Rattus norvegicus Dip2a – Disco-interacting protein 2 homolog A

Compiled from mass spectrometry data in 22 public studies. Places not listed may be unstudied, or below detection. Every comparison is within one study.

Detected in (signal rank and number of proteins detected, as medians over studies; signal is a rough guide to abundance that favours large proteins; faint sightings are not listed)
spinal cord; #330 of 6700 (2 studies, 160 to 490)
cerebellar white matter; #1600 of 4900 (1 study)
trigeminal ganglion; #2000 of 4800 (1 study)
liver; #2400 of 5600 (2 studies, 1100 to 3700)
frontal cortex; #2500 of 5800 (2 studies, 2000 to 2900)
hippocampus; #2500 of 5600 (5 studies, 1800 to 4000)
brain; #2600 of 6100 (2 studies, 2200 to 3000)
cerebellum molecular layer; #2600 of 5100 (1 study)
INS-1E cells; #3700 of 10000 (1 study)
neocortex; #2200 of 3300 (1 study)
neurointermediate lobe of pituitary; #3300 of 7400 (2 studies, 3100 to 3500)
medial amygdala; #2600 of 4500 (1 study)
glomerulus; #4000 of 6200 (1 study)
NR8383 cells; #4000 of 6000 (1 study)
bone marrow mesenchymal stromal cells; #4800 of 7300 (1 study)

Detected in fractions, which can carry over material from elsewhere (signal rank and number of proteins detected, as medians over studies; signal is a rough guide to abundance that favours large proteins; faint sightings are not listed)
frontal cortex, synaptosomes; #1900 of 6700 (1 study)

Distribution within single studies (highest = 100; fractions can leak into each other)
fractions of INS-1E cells: cytoplasm 100, whole 53, membranes 38, nucleus 14

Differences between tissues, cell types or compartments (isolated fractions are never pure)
Rattus norvegicus INS-1E cells | membrane fraction vs total lysate | 1.6x lower (n=3)
Rattus norvegicus INS-1E cells | nucleus vs total lysate | 3.8x lower (n=3)